**PP_2505 – GAF domain/GGDEF domain protein in Pseudomonas putida**

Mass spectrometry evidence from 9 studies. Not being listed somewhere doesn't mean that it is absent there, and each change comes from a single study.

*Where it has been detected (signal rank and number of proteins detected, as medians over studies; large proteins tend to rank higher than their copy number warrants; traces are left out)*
- cultured cells  rank 1200 of 2100 (9 studies, middle half 1200 to 1300)

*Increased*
- acetate vs glucose as carbon source [Pseudomonas putida KT2440 wild-type strain cultures]: 3x (n=3)

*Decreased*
- L-malate added to D-alanine vs D-alanine alone [engineered Pseudomonas putida KT2440 strain grown in M9 minimal medium]: 5.3x (n=3)
- 48 h vs 8 h in tubes [Pseudomonas putida KT2440 engineered strain 2595]: 2.5x (n=3)